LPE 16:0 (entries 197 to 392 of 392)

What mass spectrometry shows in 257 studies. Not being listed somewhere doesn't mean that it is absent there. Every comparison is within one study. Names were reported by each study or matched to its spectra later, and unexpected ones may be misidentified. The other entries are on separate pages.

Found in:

- aortic valve (Homo sapiens) [1 study]
- MCF-7 cells (Homo sapiens) [1 study]
- T-47D cells (Homo sapiens) [1 study]
- articular chondrocytes (Homo sapiens) [1 study]
- MIA PaCa-2 cells (Homo sapiens) [1 study]
- frontal cortex (Homo sapiens) [1 study]
- temporal cortex (Brodmann area 38) (Homo sapiens) [1 study]
- HAP1 cells (Homo sapiens) [1 study]
- RCC4 cells (Homo sapiens) [1 study]
- glioblastoma stem cells (Homo sapiens) [1 study]
- leaf (Lactuca sativa) [1 study]
- fruit (Malus domestica) [1 study]
- brain (Mesocricetus auratus) [1 study]
- juvenile whole animal (Metacarcinus magister) [1 study]
- whole animal (Metacarcinus magister) [1 study]
- adrenal gland (Mus musculus) [1 study]
- brown adipose tissue (Mus musculus) [1 study]
- eye (Mus musculus) [1 study]
- small intestine (Mus musculus) [1 study]
- testis (Mus musculus) [1 study]
- white adipose tissue (Mus musculus) [1 study]
- hindbrain (Mus musculus) [1 study]
- gastric corpus (Mus musculus) [1 study]
- induced pluripotent stem cells (Mus musculus) [1 study]
- embryonic stem cells (Mus musculus) [1 study]
- dorsal root ganglion (Mus musculus) [1 study]
- macrophages (Mus musculus) [1 study]
- cecal contents (Mus musculus with Clostridioides difficile) [1 study]
- epididymal adipose tissue (Mus musculus) [1 study]
- cecum (Mus musculus with Bacteroides thetaiotaomicron) [1 study]
- blood (Mus musculus) [1 study]
- gastroesophageal junction (Mus musculus) [1 study]
- intestinal organoids (Mus musculus) [1 study]
- blood plasma (Mus musculus with Plasmodium chabaudi) [1 study]
- entorhinal cortex (Mus musculus) [1 study]
- primary visual cortex (Mus musculus) [1 study]
- cecum (Mus musculus with Escherichia coli) [1 study]
- spleen B cells (Mus musculus) [1 study]
- cecal contents (Mus musculus with Eggerthella lenta) [1 study]
- large intestine contents (Mus musculus) [1 study]
- large intestine contents (Mus musculus with Eggerthella lenta) [1 study]
- small intestine contents (Mus musculus with Eggerthella lenta) [1 study]
- blood serum (Mus musculus with Toxoplasma gondii) [1 study]
- cultured kidney cells (Mus musculus) [1 study]
- colon contents (Mus musculus) [1 study]
- lung (Mus musculus with Mycobacterium tuberculosis) [1 study]
- adipose tissue (Mus musculus) [1 study]
- colon mucosa (Mus musculus) [1 study]
- inguinal adipose tissue (Mus musculus) [1 study]
- perigonadal adipose tissue (Mus musculus) [1 study]
- KPC cells (Mus musculus) [1 study]
- tumor allograft (Mus musculus) [1 study]
- stomach contents (Mus musculus) [1 study]
- proximal small intestine contents (Mus musculus) [1 study]
- mid small intestine contents (Mus musculus) [1 study]
- distal small intestine contents (Mus musculus) [1 study]
- colon (Mus musculus) [1 study]
- heart ventricle (Mus musculus) [1 study]
- liver tumor (Mus musculus) [1 study]
- bronchoalveolar lavage fluid (Mus musculus) [1 study]
- articular chondrocytes (Mus musculus) [1 study]
- gastrocnemius muscle (Mus musculus) [1 study]
- CD4+ T cells (Mus musculus) [1 study]
- portal vein plasma (Mus musculus) [1 study]
- microglia (Mus musculus) [1 study]
- CD8+ T cells (Mus musculus) [1 study]
- cortex (Mus musculus) [1 study]
- spleen (Myotis lucifugus) [1 study]
- spleen (Myotis lucifugus with Pseudogymnoascus destructans) [1 study]
- white adipose tissue (Myotis lucifugus) [1 study]
- leaf (Ocimum basilicum) [1 study]
- rumen fluid (Ovis aries) [1 study]
- fruit (Phoenix dactylifera) [1 study]
- brain (Rattus norvegicus) [1 study]
- supraspinatus muscle (Rattus norvegicus) [1 study]
- distal colon (Rattus norvegicus) [1 study]
- intestinal neoplasm (Rattus norvegicus) [1 study]
- blood serum (Rattus norvegicus) [1 study]
- hippocampus (Rattus norvegicus) [1 study]
- cortex (Rattus norvegicus) [1 study]
- hypothalamus (Rattus norvegicus) [1 study]
- gastrocnemius muscle (Rattus norvegicus) [1 study]
- skeletal muscle (vastus lateralis) (Rattus norvegicus) [1 study]
- heart (Rattus norvegicus) [1 study]
- kidney (Rattus norvegicus) [1 study]
- adrenal gland (Rattus norvegicus) [1 study]
- spleen (Rattus norvegicus) [1 study]
- ovary (Rattus norvegicus) [1 study]
- lung (Rattus norvegicus) [1 study]
- small intestine (Rattus norvegicus) [1 study]
- liver (Rattus norvegicus) [1 study]
- brown adipose tissue (Rattus norvegicus) [1 study]
- white adipose tissue (Rattus norvegicus) [1 study]
- vena cava (Rattus norvegicus) [1 study]
- fruit (Solanum lycopersicum) [1 study]
- flag leaf (Triticum aestivum) [1 study]
- cultured cells (Trypanosoma brucei brucei) [1 study]
- optic chiasm (Xenopus laevis) [1 study]
- optic tectum (Xenopus laevis) [1 study]
- dental plaque (microbial community with Homo sapiens) [1 study]
- small intestine lumen (microbial community with Homo sapiens) [1 study]
- stool (microbial community with Homo sapiens) [1 study]

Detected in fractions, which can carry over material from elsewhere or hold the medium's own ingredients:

- frontal cortex, extracellular vesicles (Homo sapiens) [2 studies]
- corpus luteum, lipid droplets (Bos taurus) [1 study]
- breast milk, fat fraction (Homo sapiens) [1 study]
- breast milk, skim fraction (Homo sapiens) [1 study]
- HT-29 cells, culture medium (Homo sapiens) [1 study]
- Caco-2 cells, culture medium (Homo sapiens) [1 study]
- skeletal muscle, mitochondria (Homo sapiens) [1 study]
- gastric corpus, isolated glands (Mus musculus) [1 study]
- heart, mitochondria (Mus musculus) [1 study]
- skeletal muscle, mitochondria (Mus musculus) [1 study]
- blood plasma, lipoprotein fractions (Mus musculus) [1 study]
- kidney cortex, mitochondria (Rattus norvegicus) [1 study]

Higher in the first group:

- fibrotic vs mildly diseased section [tricuspid aortic valve tissue from female patients with fibro-calcific aortic valve disease]: 3.6-fold (n=6)
- calcific vs mildly diseased section [tricuspid aortic valve tissue from female patients with fibro-calcific aortic valve disease]: 3.7-fold (n=6)
- calcific vs mildly diseased section [tricuspid aortic valve tissue from male patients with fibro-calcific aortic valve disease]: 1.7-fold (n=8)
- 72 h after total body irradiation vs before irradiation [blood plasma of patients receiving hematopoietic stem cell transplantation]: 1.7-fold (n=36)
- 8% hypoxia for 2 days vs normoxia [serum of mice]: 1.6-fold (n=8)
- Sob-AM2 chow vs control chow in Cre-positive mice, 18 weeks after tamoxifen [serum of Plp1-iCKO-Myrf mice]: 1.7-fold (n=8)
- TLR2 ligand (48 h) vs untreated [bone marrow-derived macrophages from male C57BL/6J mice]: 2.4-fold (n=4)
- TLR7 ligand (48 h) vs untreated [bone marrow-derived macrophages from male C57BL/6J mice]: 3.4-fold (n=4)
- TLR9 ligand (48 h) vs untreated [bone marrow-derived macrophages from male C57BL/6J mice]: 4.5-fold (n=4)
- TLR9 ligand (48 h) vs no ligand, both preloaded with acetylated LDL [bone marrow-derived macrophages from male C57BL/6J mice]: 1.6-fold (n=4)
- TLR2 ligand (24 h) vs untreated [bone marrow-derived macrophages differentiated in culture from C57BL/6J mice]: 1.6-fold (n=4)
- TLR7 ligand (24 h) vs untreated [bone marrow-derived macrophages differentiated in culture from C57BL/6J mice]: 2.7-fold (n=4)
- TLR9 ligand (24 h) vs untreated [bone marrow-derived macrophages differentiated in culture from C57BL/6J mice]: 2.1-fold (n=4)
- TLR2 ligand (48 h) vs untreated [bone marrow-derived macrophages differentiated in culture from C57BL/6J mice]: 2.7-fold (n=4); this study has 2 more such comparisons
- TLR2 ligand (48 h) vs untreated, wild type [bone marrow-derived macrophages from C57BL/6J mice]: 2.8-fold (n=4)
- TLR4 ligand (48 h) vs untreated, wild type [bone marrow-derived macrophages from C57BL/6J mice]: 1.7-fold (n=4)
- TLR2 ligand (48 h) vs untreated, TRIF knockout [bone marrow-derived macrophages from C57BL/6J mice]: 2.4-fold (n=4)
- TLR3 ligand (48 h) vs untreated, TRIF knockout [bone marrow-derived macrophages from C57BL/6J mice]: 2.5-fold (n=4)
- TLR4 ligand (48 h) vs untreated, TRIF knockout [bone marrow-derived macrophages from C57BL/6J mice]: 1.9-fold (n=3)
- TLR2 ligand (48 h) vs untreated [bone marrow-derived macrophages from C57BL/6J mice]: 3.2-fold (n=4)
- TLR4 ligand (48 h) vs untreated [bone marrow-derived macrophages from C57BL/6J mice]: 2.7-fold (n=4)
- TLR7 ligand (48 h) vs untreated [bone marrow-derived macrophages from C57BL/6J mice]: 3.3-fold (n=4)
- TLR9 ligand (48 h) vs untreated [bone marrow-derived macrophages from C57BL/6J mice]: 2.2-fold (n=4)
- TLR4 ligand (48 h) vs untreated, in MyD88 knockout [bone marrow-derived macrophages from C57BL/6J mice]: 3.1-fold (n=4)
- TLR4 ligand vs untreated [bone marrow-derived macrophages from C57BL/6J mice, wild-type]: 3.8-fold (n=4)
- TLR4 ligand plus interferon-gamma vs untreated [bone marrow-derived macrophages from C57BL/6J mice, wild-type]: 2-fold (n=4)
- TLR4 ligand vs untreated, in IFNAR knockout cells [bone marrow-derived macrophages from C57BL/6J mice, IFNAR knockout]: 1.9-fold (n=4)
- TLR4 ligand plus interferon-gamma vs untreated, in IFNAR knockout cells [bone marrow-derived macrophages from C57BL/6J mice, IFNAR knockout]: 3.1-fold (n=4)
- bleomycin (1 week) vs saline [bronchoalveolar lavage fluid of adult male C57BL/6 mice]: 3.8-fold (n=6)
- bleomycin (2 weeks) vs saline [bronchoalveolar lavage fluid of adult male C57BL/6 mice]: 7.2-fold (n=6)
- bleomycin (4 weeks) vs saline [bronchoalveolar lavage fluid of adult male C57BL/6 mice]: 2.2-fold (n=6)
- 30 h after C. difficile challenge vs before challenge [cecal content of cefoperazone-treated adult C57BL/6 mice]: 2.2-fold (n=7)
- restraint stress (collected immediately) vs naive [caecal contents of adult male conventional C57BL/6J mice]: 2.9-fold (n=7)
- high-fat diet vs low-fat diet, in wild type [colon of female mice]: 1.7-fold (n=8)
- MMV688279 (0.5 µM, 5 h) vs DMSO [cultured bloodstream-form Trypanosoma brucei brucei strain 427 cells]: 1.9-fold (n=4)
- MMV688776 (0.5 µM, 5 h) vs DMSO [cultured bloodstream-form Trypanosoma brucei brucei strain 427 cells]: 3.2-fold (n=3)
- MMV688796 (0.5 µM, 5 h) vs DMSO [cultured bloodstream-form Trypanosoma brucei brucei strain 427 cells]: 8.3-fold (n=3)
- MMV688797 (0.5 µM, 5 h) vs DMSO [cultured bloodstream-form Trypanosoma brucei brucei strain 427 cells]: 2.2-fold (n=4); this study has 3 more such comparisons
- tumor vs no tumor, without fish oil [distal colon of rats]: 5.5-fold (n=3)
- Spade vs wild type at 10 weeks [ear skin of mice at 10 weeks of age]: 1.9-fold (n=3)
- age 6 months vs birth [feces of infants and young children]: 1.6-fold (n=40)
- age 24 months vs birth [feces of infants and young children]: 3.7-fold (n=40)
- outer layer of 3D spheroid vs 2D monolayer [human HCT 116 colon carcinoma cells]: 3.8-fold (n=4)
- R92W-TnT mutant vs control [hearts of mice]: 1.5-fold (n=8)
- romidepsin plus cabozantinib vs untreated [human Huh7 hepatocellular carcinoma cells]: 2.3-fold (n=4)
- involution day 2 vs lactation day 10 [liver of female rats]: 1.6-fold (n=5)
- maternal Western-style diet vs maternal chow diet [liver of weanling male mice born to dams fed chow or Western-style diet]: 2.2-fold (n=3)
- intermittent fasting vs ad libitum feeding, in Tbx3 knockout mice [liver of adult mice]: 1.7-fold (n=3)
- Alzheimer's disease vs control [postmortem Brodmann area 38 brain tissue of adults]: 1.5-fold (n=10)

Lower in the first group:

- metabolic syndrome (visit 1) vs control [blood plasma of adult humans]: 1.7-fold (n=10)
- high-fat diet with placebo vs chow diet [plasma of C57BL/6J mice from Jackson Laboratory]: 1.7-fold (n=3)
- high-fat diet with placebo vs chow diet [plasma of 129S1/SvImJ mice from Jackson Laboratory]: 1.7-fold (n=4)
- high-fat diet with placebo vs chow diet [plasma of 129S6/SvEvTac mice from Taconic Farms]: 1.7-fold (n=4)
- septic shock with gram-negative bloodstream infection vs ICU controls [blood plasma of adult intensive care unit patients]: 2-fold (n=21)
- pancreatic cancer vs healthy [human blood plasma]: 1.7-fold (n=104)
- ozone vs air exposure, both on normal drinking water [serum of adult male C57BL/6J mice]: 1.7-fold (n=8)
- antibiotic cocktail vs normal drinking water, both exposed to air [serum of adult male C57BL/6J mice]: 1.8-fold (n=7)
- TLR3 ligand (48 h) vs untreated [bone marrow-derived macrophages from male C57BL/6J mice]: 1.7-fold (n=4)
- TLR3 ligand (48 h) vs no ligand, both preloaded with acetylated LDL [bone marrow-derived macrophages from male C57BL/6J mice]: 1.5-fold (n=4)
- TLR3 ligand (24 h) vs untreated [bone marrow-derived macrophages differentiated in culture from C57BL/6J mice]: 2.6-fold (n=4)
- TLR4 ligand (24 h) vs untreated [bone marrow-derived macrophages differentiated in culture from C57BL/6J mice]: 1.6-fold (n=4)
- TLR3 ligand (48 h) vs untreated [bone marrow-derived macrophages differentiated in culture from C57BL/6J mice]: 2.6-fold (n=4)
- TLR3 ligand (48 h) vs untreated, wild type [bone marrow-derived macrophages from C57BL/6J mice]: 1.7-fold (n=3)
- TLR3 ligand vs untreated [bone marrow-derived macrophages from C57BL/6J mice, wild-type]: 1.7-fold (n=4)
- Th17 conditions vs no added cytokines, wild type [in vitro differentiated CD4+ T cells from wild-type C57BL/6 mice]: 1.8-fold (n=3)
- Pgd knockout vs Pgd flox/flox control [activated splenic CD8+ T cells from mice, cultured 24 h with anti-CD3, anti-CD28 and IL-2]: 1.6-fold (n=3)
- high-fat diet (placebo water) vs chow diet [cecal contents of 129S1/SvImJ mice]: 34-fold (n=4)
- high-fat diet (placebo water) vs chow diet [cecal contents of 129S6/SvEvTac mice]: 8.9-fold (n=4)
- 129S1 vs C57BL/6J [cecal contents of male 129S1 mice fed a high-fat diet vs cecal contents of male C57BL/6J mice fed a high-fat diet]: 4.8-fold (n=6)
- 129S6 vs C57BL/6J [cecal contents of male 129S6 mice fed a high-fat diet vs cecal contents of male C57BL/6J mice fed a high-fat diet]: 2.4-fold (n=6)
- 20 mM phosphate vs low phosphate, both low-iron, 6 h [Cryptococcus neoformans H99 cells grown in liquid culture]: 2-fold (n=4)
- specific pathogen free microbiota vs germ-free [feces of adult male C57BL/6 mice]: 3.1-fold (n=6)
- cardiomyocyte-specific Pla2g6 knockout vs wild type, both after transverse aortic constriction [hearts of adult male C57BL/6J mice]: 2-fold (n=5)
- oleic acid (24 h) vs basal medium, in wild-type PNPLA3 cells [human Hep3B cells expressing wild-type PNPLA3]: 3.9-fold (n=12)
- oleic acid (24 h) vs basal medium, in PNPLA3(I148M) cells [human Hep3B cells expressing PNPLA3(I148M)]: 5.8-fold (n=12)
- 1000 nM methotrexate (24 h) vs vehicle [human K562 cells]: 3.1-fold (n=10)
- ndufs2-/- vs wild type [whole 7-day-old zebrafish larvae]: 7-fold (n=3)
- chronic 10% CCl4 vs olive oil control [liver of adult male mice]: 2-fold (n=6)
- acute 1% CCl4 vs olive oil control [liver of adult male mice]: 1.8-fold (n=6)
- Cre-positive (Myrf loss) vs Cre-negative, 18 weeks after tamoxifen [spinal cord of Plp1-iCKO-Myrf mice]: 1.7-fold (n=8)

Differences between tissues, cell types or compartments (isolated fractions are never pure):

- colon vs ileum [Canis lupus familiaris]: 4.3-fold higher (n=6)
- liver vs pancreas cancer cell lines [Homo sapiens]: 2-fold higher (n=25)